**ATP-dependent DNA helicase DinG (dinG), Escherichia coli [P27296]**

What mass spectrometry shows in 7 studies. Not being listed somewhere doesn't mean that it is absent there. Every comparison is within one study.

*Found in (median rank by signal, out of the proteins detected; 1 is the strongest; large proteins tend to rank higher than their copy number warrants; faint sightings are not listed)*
• cultured cells (Escherichia coli with Escherichia virus T7)	#1400 of 2700 (1 study)
• cultured cells	#1500 of 2700 (5 studies, 1000 to 1600)

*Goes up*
• corramycin (0.125x MIC) vs DMSO, in Escherichia coli ATCC 25922 cells grown in LB to early stationary phase: 1.9× (n=4)

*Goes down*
• aerobic vs anaerobic growth, wild type, in uropathogenic Escherichia coli CFT073 cells grown in MOPS glucose minimal medium: 1.6× (n=3)